Toxoplasma gondii TGGT1_320210 (WD domain, G-beta repeat domain containing protein) [A0A125YIX6]

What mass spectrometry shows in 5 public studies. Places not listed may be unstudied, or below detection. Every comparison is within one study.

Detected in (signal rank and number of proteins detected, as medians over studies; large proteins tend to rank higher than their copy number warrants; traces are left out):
* tachyzoites; no. 490 of 4400 (3 studies, 420 to 530)
* cultured cells; no. 420 of 2600 (1 study)

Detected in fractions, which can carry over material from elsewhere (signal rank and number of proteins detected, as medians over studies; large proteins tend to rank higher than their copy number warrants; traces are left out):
* tachyzoites, cytoskeleton; no. 170 of 980 (1 study)